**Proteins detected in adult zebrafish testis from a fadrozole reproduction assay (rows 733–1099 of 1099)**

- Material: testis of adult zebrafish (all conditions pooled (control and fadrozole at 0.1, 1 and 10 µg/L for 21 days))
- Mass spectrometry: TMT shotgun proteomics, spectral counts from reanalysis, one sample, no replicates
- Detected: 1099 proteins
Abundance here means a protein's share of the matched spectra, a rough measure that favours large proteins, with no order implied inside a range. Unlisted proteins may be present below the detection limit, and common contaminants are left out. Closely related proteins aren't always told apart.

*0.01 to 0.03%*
Gene,Name
a2m2d,Alpha-2-macroglobulin precursor
abat,"4-aminobutyrate aminotransferase, mitochondrial isoform X1"
acaa1,"3-ketoacyl-CoA thiolase, peroxisomal"
acadl,"Long-chain specific acyl-CoA dehydrogenase, mitochondrial"
acp1,Low molecular weight phosphotyrosine protein phosphatase
actn3b,Actinin alpha 3b
actn4,"Actinin, alpha 4"
add3a,Adducin 3 (gamma) a
adka,Adenosine kinase
adssl,Adenylosuccinate synthetase
afmid,Kynurenine formamidase
agmat,"Agmatinase, mitochondrial"
agr2,Anterior gradient protein 2 homolog
ahsg2,Alpha-2-HS-glycoprotein 2
alcama,CD166 antigen homolog A
anp32a,Acidic leucine-rich nuclear phosphoprotein 32 family member A
anxa11a,Annexin
aoc2,Amine oxidase
ap1b1,AP complex subunit beta
ap2b1,AP complex subunit beta
apoda.2,"Apolipoprotein Da, duplicate 2 isoform X1"
arl6,ADP-ribosylation factor-like protein 6
arl6ip5b,PRA1 family protein
arpc2,Arp2/3 complex 34 kDa subunit
arpc4,Actin-related protein 2/3 complex subunit 4
atg3,Ubiquitin-like-conjugating enzyme ATG3
atp1a1a.4,Sodium/potassium-transporting ATPase subunit alpha
atp5mf,ATP synthase membrane subunit f
atp6v1ba,Vacuolar proton pump subunit B
b2m,Beta-2-microglobulin
bgna,Biglycan a isoform X1
bida,BH3 interacting domain death agonist isoform X1
bsg,Basigin
btf3,Transcription factor BTF3
c1qbp,"Complement component 1 Q subcomponent-binding protein, mitochondrial"
c3a.5,Complement C3
cald1a,Caldesmon 1a isoform X1
calr,Calreticulin
camk2b1,calcium/calmodulin-dependent protein kinase
caprin1b,Caprin-1b
capza1b,F-actin-capping protein subunit alpha
cast,Calpastatin
cav1,Caveolin
cbr1l,carbonyl reductase (NADPH)
cbx5,Chromobox protein homolog 5 isoform X1
cdc42l,Cell division control protein 42 homolog
cdh17,Cadherin-17 precursor
cela1.3,pancreatic elastase
cetn4,Centrin 4
cfap20,Cilia- and flagella-associated protein 20
cfh,Complement factor H
chmp4c,Charged multivesicular body protein 4c
cimap1b,Ciliary microtubule associated protein 1B
cisd1,CDGSH iron sulfur domain 1
clta,Clathrin light chain
cmpk,UMP-CMP kinase
cnpy1,Protein canopy-1
copa,Coatomer subunit alpha
copb1,Coatomer subunit beta
copb2,Coatomer subunit beta'
copg2,Coatomer subunit gamma-2
cops3,COP9 signalosome complex subunit 3
cops6,COP9 signalosome complex subunit 6 isoform X1
coro1a,Coronin-1A isoform X1
cox4i1l,Cytochrome c oxidase subunit 4
cox5ba,"Cytochrome c oxidase subunit 5B, mitochondrial"
cox6a1,"Cytochrome c oxidase subunit 6A1, mitochondrial isoform X1"
cox7a2l,"Cytochrome c oxidase subunit 7A2-like, mitochondrial"
cpa1,Carboxypeptidase A1
cpsf6,Cleavage and polyadenylation specificity factor subunit 6
crp,C-reactive protein
csnk2b,Casein kinase II subunit beta
cst14b.2,"Cystatin 14b, tandem duplicate 2"
cstf2,Cleavage stimulation factor subunit 2 isoform X1
ctsla,Cathepsin La isoform X1
cyb5a,Cytochrome b5
cyc1,"Cytochrome c1, heme protein, mitochondrial"
ddb1,DNA damage-binding protein 1 isoform X1
ddc,Aromatic-L-amino-acid decarboxylase
ddost,Dolichyl-diphosphooligosaccharide--protein glycosyltransferase 48 kDa subunit
ddt,D-dopachrome decarboxylase
ddx3xb,RNA helicase
desma,Desmin
dhrs1,Dehydrogenase/reductase (SDR family) member 1
dhrs11b.2,Dehydrogenase/reductase SDR family member 11
dhrs9,Dehydrogenase/reductase SDR family member 9
dlat,Acetyltransferase component of pyruvate dehydrogenase complex
dnajb13,DnaJ homolog subfamily B member 13
dnajc9,DnaJ homolog subfamily C member 9
dye,Nuclear pore complex protein Nup93
dynlrb1,Dynein light chain roadblock
echdc2,"Enoyl-CoA hydratase domain-containing protein 2, mitochondrial"
eef1da,Eukaryotic translation elongation factor 1 delta a (Guanine nucleotide exchange protein) isoform X1
efhc2,EF-hand domain-containing family member C2
efhd2,"EF-hand domain family, member D2"
eif2s1b,Eukaryotic translation initiation factor 2 subunit 1
eif2s2,Eukaryotic translation initiation factor 2 subunit 2
eif3ba,Eukaryotic translation initiation factor 3 subunit B
eif3c,Eukaryotic translation initiation factor 3 subunit C
eif3f,Eukaryotic translation initiation factor 3 subunit F
eif3k,Eukaryotic translation initiation factor 3 subunit K
eif4a1a,RNA helicase
elavl1a,ELAV-like protein 1a isoform X1
ephx2,Bifunctional epoxide hydrolase 2
esd,S-formylglutathione hydrolase
eslec,Ladderlectin
faf2,FAS-associated factor 2
fbl,rRNA 2'-O-methyltransferase fibrillarin
flot2b,Flotillin
gamt,Guanidinoacetate N-methyltransferase
gars1,Glycine--tRNA ligase
gcdhb,Glutaryl-CoA dehydrogenase b isoform X1
gcn1,Stalled ribosome sensor GCN1
gcsha,Glycine cleavage system H protein
gcshb,Glycine cleavage system H protein
gdi1,Rab GDP dissociation inhibitor
get3,ATPase GET3
gfpt1,Glutamine--fructose-6-phosphate aminotransferase [isomerizing] 1 isoform X1
gfus.2,GDP-L-fucose synthase
glg1a,Golgi apparatus protein 1
glo1,Lactoylglutathione lyase
gmfb,Glia maturation factor
gmpr2,GMP reductase
gnpda1,Glucosamine-6-phosphate isomerase 1 isoform X1
gpd1c,Glycerol-3-phosphate dehydrogenase
gpx4b,Glutathione peroxidase
gspt1l,G1 to S phase transition 1
gstk1,Glutathione S-transferase kappa 1
gstm.3,glutathione transferase
gstt1b,glutathione transferase
gyg1a,glycogenin glucosyltransferase
h2ax1,Histone H2A
hadhab,"Trifunctional enzyme subunit alpha, mitochondrial"
hat1,Histone acetyltransferase type B catalytic subunit
hcfc1b,Host cell factor 1
hdac1,Histone deacetylase 1
hddc3,"Guanosine-3',5'-bis(diphosphate) 3'-pyrophosphohydrolase MESH1"
hdlbpa,Vigilin
hibadhb,3-hydroxyisobutyrate dehydrogenase
hmgn2,High mobility group nucleosomal-binding domain 2
hnrnpa0a,Heterogeneous nuclear ribonucleoprotein A0a
hnrnpa1b,Heterogeneous nuclear ribonucleoprotein A1
hnrnpaba,Heterogeneous nuclear ribonucleoprotein A/B
hnrnph1l,"Heterogeneous nuclear ribonucleoprotein H1,-like"
hnrnpk,Heterogeneous nuclear ribonucleoprotein K
hnrnpl,Heterogeneous nuclear ribonucleoprotein L
hprt1,Hypoxanthine phosphoribosyltransferase
hpxb,Hemopexin
hsd11b2,11-beta-hydroxysteroid dehydrogenase type 2
hsd17b10,3-hydroxyacyl-CoA dehydrogenase type-2
hsd17b4,Peroxisomal multifunctional enzyme type 2
idh3b,Isocitrate dehydrogenase
ier3ip1,Immediate early response 3-interacting protein 1
impa1,Inositol-1-monophosphatase
ipo9,Importin-9
ist1,IST1 homolog
itgb1b,Integrin beta
itln1,Intelectin-1 isoform X1
itpa,Inosine triphosphate pyrophosphatase
khdrbs1b,"KH domain-containing, RNA-binding, signal transduction-associated protein 1"
kpna2,Importin subunit alpha-1 isoform X1
lamb1a,Laminin subunit beta-1
lars1b,"Leucine--tRNA ligase, cytoplasmic"
lasp1,LIM and SH3 domain protein 1
lbr,Delta(14)-sterol reductase LBR
lcp1,Plastin-2
leg1a,Protein leg1a
lmna,Lamin
LOC103909924,NAD(P)(+)--arginine ADP-ribosyltransferase 2-like
LOC141376229,Thioredoxin domain-containing protein 6-like isoform X1
lsm3,U6 snRNA-associated Sm-like protein LSm3
lsm6,U6 snRNA-associated Sm-like protein LSm6
lta4h,Leukotriene A(4) hydrolase
mao,Amine oxidase [flavin-containing]
mapre1b,Microtubule-associated protein RP/EB family member 1
mccc2,"Methylcrotonoyl-CoA carboxylase beta chain, mitochondrial"
mcts1,Malignant T-cell-amplified sequence 1
me1,Malic enzyme
me3,Malic enzyme
mfap4.6,Microfibril-associated glycoprotein 4
mmut,"Methylmalonyl-CoA mutase, mitochondrial"
msmbl,Prostate-associated microseminoprotein
mthfs,5-formyltetrahydrofolate cyclo-ligase
mvd,Diphosphomevalonate decarboxylase
myg1,Myg1 exonuclease
myl6,Myosin light polypeptide 6 isoform X1
myl9b,Myosin regulatory light polypeptide 9b
mylka,"Myosin light chain kinase, smooth muscle"
nampt1,Nicotinamide phosphoribosyltransferase
nap1l4b,Nucleosome assembly protein 1-like 4b isoform X1
napab,N-ethylmaleimide sensitive fusion protein attachment protein alpha
ncam1a,Neural cell adhesion molecule 1a isoform X1
ncbp1,Nuclear cap-binding protein subunit 1 isoform X1
ndrg1a,Protein NDRG1a isoform X1
ndufa12,NADH dehydrogenase [ubiquinone] 1 alpha subcomplex subunit 12
ndufa13,NADH dehydrogenase [ubiquinone] 1 alpha subcomplex subunit 13
ndufa5,NADH dehydrogenase [ubiquinone] 1 alpha subcomplex subunit 5
ndufb4,NADH dehydrogenase [ubiquinone] 1 beta subcomplex subunit 4
ndufs3,"NADH dehydrogenase [ubiquinone] iron-sulfur protein 3, mitochondrial"
ndufv1,"NADH dehydrogenase [ubiquinone] flavoprotein 1, mitochondrial"
ndufv2,"NADH dehydrogenase [ubiquinone] flavoprotein 2, mitochondrial"
necap2,Adaptin ear-binding coat-associated protein 2
nedd8,Ubiquitin-like protein NEDD8
nfs1,Cysteine desulfurase
nme4,Nucleoside diphosphate kinase
npepps,Aminopeptidase
npl,N-acetylneuraminate lyase
nt5c2a,Cytosolic purine 5'-nucleotidase
oat,"Ornithine aminotransferase, mitochondrial isoform X1"
osgep,tRNA N6-adenosine threonylcarbamoyltransferase
pa2g4b,"Proliferation-associated 2G4, b"
paics,Bifunctional phosphoribosylaminoimidazole carboxylase/phosphoribosylaminoimidazole succinocarboxamide synthetase isoform X1
park7,Parkinson disease protein 7 homolog
parp2,Poly [ADP-ribose] polymerase 2 isoform X1
parp3,Poly [ADP-ribose] polymerase
pcbd1,Pterin-4-alpha-carbinolamine dehydratase
pcca,"Propionyl-CoA carboxylase alpha chain, mitochondrial"
pccb,"Propionyl-CoA carboxylase beta chain, mitochondrial"
pdcd4a,Programmed cell death protein 4
pdcd6,Programmed cell death protein 6
pfkla,"ATP-dependent 6-phosphofructokinase, liver type isoform X1"
pfkpa,ATP-dependent 6-phosphofructokinase
pgam5,"Serine/threonine-protein phosphatase PGAM5, mitochondrial"
pgrmc1,Membrane-associated progesterone receptor component 1
phb2a,Prohibitin-2a isoform X1
phgdh,D-3-phosphoglycerate dehydrogenase
pin1,Peptidyl-prolyl cis-trans isomerase
plaa,Phospholipase A-2-activating protein
plg,Plasminogen
plin3,Perilipin
pon3.1,Paraoxonase
porb,P450 (Cytochrome) oxidoreductase b isoform X1
postnb,Periostin
ppifb,Peptidyl-prolyl cis-trans isomerase
prkar2aa,cAMP-dependent protein kinase type II-alpha regulatory subunit
prmt5,Protein arginine N-methyltransferase 5
prpf8,Pre-mRNA-processing-splicing factor 8
prps1a,Ribose-phosphate pyrophosphokinase 1
psmb5,Proteasome subunit beta
psmb6,Proteasome subunit beta
psmb7,Proteasome subunit beta
ptgdsb.1,Lipocalin-type prostaglandin D synthase-like protein
qars1,Glutamine--tRNA ligase
rab14l,Ras-related protein Rab-14
rab18b,Ras-related protein Rab-18-B
rab1aa,"RAB1A, member RAS oncogene family a"
rab5c,small monomeric GTPase
rac1b,small monomeric GTPase
rad23b,UV excision repair protein RAD23
ranbp1,Ran-specific GTPase-activating protein
rap1ab,Ras-related protein Rap-1b
rars1,"Arginine--tRNA ligase, cytoplasmic"
rbm46,Probable RNA-binding protein 46
rbp2a,Cellular retinol-binding protein type II
rer1,Protein RER1
rfc2,Replication factor C subunit 2
rfc5,Activator 1 subunit 5
rnaseh2a,Ribonuclease
rnf17,RING finger protein 17
rnps1,RNA-binding protein with serine-rich domain 1
rpa1,Replication protein A 70 kDa DNA-binding subunit
rpa3,Replication protein A 14 kDa subunit
rpia,Ribose-5-phosphate isomerase
rpl18,Ribosomal protein L18
rpl18a,Large ribosomal subunit protein eL20
rpl19,Large ribosomal subunit protein eL19
rpl24,Large ribosomal subunit protein eL24
rpl26,Ribosomal protein L26
rpl30,Large ribosomal subunit protein eL30
rpl35,Large ribosomal subunit protein uL29
rpl35a,Large ribosomal subunit protein eL33
rpl36,Large ribosomal subunit protein eL36
rpl8,Large ribosomal subunit protein uL2
rps14,Small ribosomal subunit protein uS11
rps20,Small ribosomal subunit protein uS10
rps26,40S ribosomal protein S26
rps27l,40S ribosomal protein S27
rpz5,Rapunzel 5
rrm1,Ribonucleoside-diphosphate reductase large subunit
rsph9,Radial spoke head protein 9 homolog
s100v2,S100 calcium binding protein V2
sae1,SUMO-activating enzyme subunit 1
sardh,"Sarcosine dehydrogenase, mitochondrial isoform X1"
sarnp,SAP domain-containing ribonucleoprotein isoform X1
sars1,"Serine--tRNA ligase, cytoplasmic"
saxo2,Zgc:123250
sb:cb283,Uncharacterized protein LOC767682
sccpdha.1,Saccharopine dehydrogenase-like oxidoreductase
scinlb,Macrophage-capping protein
scp2a,Sterol carrier protein 2
scp2b,Sterol carrier protein 2b
sdcbp2,Sdcbp protein
sdha,"Succinate dehydrogenase [ubiquinone] flavoprotein subunit, mitochondrial"
sec61al2,Protein transport protein Sec61 subunit alpha-like 2
selenoe,Selenoprotein e precursor
selenou1b,Peroxiredoxin-like 2A
septin7b,Septin-7
serbp1a,SERPINE1 mRNA-binding protein 1 isoform X1
serbp1b,SERPINE1 mRNA-binding protein 1 isoform X1
serpinb14,Serpin B6
serpinc1,Antithrombin-III
sf3a1,Splicing factor 3A subunit 1 isoform X1
sf3b3,Splicing factor 3B subunit 3
sfxn3,Sidoreflexin
shbg,Sex hormone-binding globulin
shmt1,Serine hydroxymethyltransferase
si:dkey-276j7.1,Si:dkey-276j7.1
si:dkey-4e7.3,Uncharacterized protein isoform X1
si:dkey-90m5.4,Leucine-rich alpha-2-glycoprotein precursor
slc4a1a,Anion exchange protein
sncga,Gamma1b-synuclein
snd1,Staphylococcal nuclease domain-containing protein 1
snrpa1,Small nuclear ribonucleoprotein polypeptide A'
snrpd2,Small nuclear ribonucleoprotein Sm D2
snrpd3l,Small nuclear ribonucleoprotein Sm D3
snu13a,NHP2-like protein 1
sqor,"Sulfide:quinone oxidoreductase, mitochondrial"
ssb,Lupus La protein isoform X1
ssr4,Translocon-associated protein subunit delta
stx12,Syntaxin-12 isoform X1
suclg2,Succinate--CoA ligase
sumo1,Small ubiquitin-related modifier 1
sun2,SUN domain-containing protein 2
surf4l,Surfeit locus protein 4
syce2,Spermatogenesis related gene
sycn.1,Syncollin
syncripl,"Synaptotagmin binding, cytoplasmic RNA interacting protein, like isoform X1"
tardbpa,"TAR DNA binding protein, like isoform X1"
tars1,threonine--tRNA ligase
tdrd9,ATP-dependent RNA helicase TDRD9
tex12,Testis-expressed protein 12
tfr1b,Transferrin receptor protein 1
thop1,Thimet oligopeptidase isoform X1
timm13,Mitochondrial import inner membrane translocase subunit Tim13
tmed4,Transmembrane emp24 domain-containing protein 4 precursor
tnnc2.2,"Troponin C, skeletal muscle"
tnni2b.2,"Troponin I type 2B (skeletal, fast), Tandem duplicate 2"
tpm3,Tropomyosin 3
tstd3,Sulfurtransferase
tuba8l5,Tubulin alpha chain
tubb4bl,Tubulin beta chain
txlna,Alpha-taxilin isoform X1
txndc12,Thioredoxin domain-containing protein 12
txndc17,Thioredoxin domain-containing protein 17
txndc5,Thioredoxin domain-containing protein 5
u2af1,Splicing factor U2AF 35 kDa subunit
uba2,SUMO-activating enzyme subunit 2
ubxn1,UBX domain-containing protein 1
uqcr10,Complex III subunit 9
uqcrb,Cytochrome b-c1 complex subunit 7
uqcrc2a,Ubiquinol-cytochrome c reductase core protein 2a
urah,5-hydroxyisourate hydrolase
uso1,General vesicular transport factor p115
usp14,Ubiquitin carboxyl-terminal hydrolase
vapal,"VAMP (Vesicle-associated membrane protein)-associated protein A, like isoform X1"
vcla,Vinculin
vps35,Vacuolar protein sorting-associated protein 35
vrk1,Serine/threonine-protein kinase VRK1
vta1,Vacuolar protein sorting-associated protein VTA1 homolog
vtg7,Vitellogenin 7 precursor
wu:fd14c02,trypsin
wu:fi46h04,Band 4.1-like protein 2 isoform X1
ywhae2,14-3-3 protein epsilon
zgc:101744,Receptor expression-enhancing protein
zgc:110843,Uncharacterized protein LOC541492
zgc:85789,Ester hydrolase C11orf54 homolog
zgc:86794,Uncharacterized protein LOC550490